## PA14_02730 Putative dihydrodipicolinate synthetase, Pseudomonas aeruginosa

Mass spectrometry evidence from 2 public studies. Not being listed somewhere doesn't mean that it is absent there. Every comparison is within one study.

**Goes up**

- nutrient-replete growth vs 48 h nitrogen starvation [Pseudomonas aeruginosa UCBPP-PA14 cells in MOPS minimal medium]: 4.9× (n=4)
- 3 h vs 1 h of growth [Pseudomonas aeruginosa PA14 liquid cultures]: 3.4× (n=4)

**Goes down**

- 24 h carbon starvation (after nitrogen starvation) vs 48 h nitrogen starvation [Pseudomonas aeruginosa UCBPP-PA14 cells in MOPS minimal medium]: 2.6× (n=4)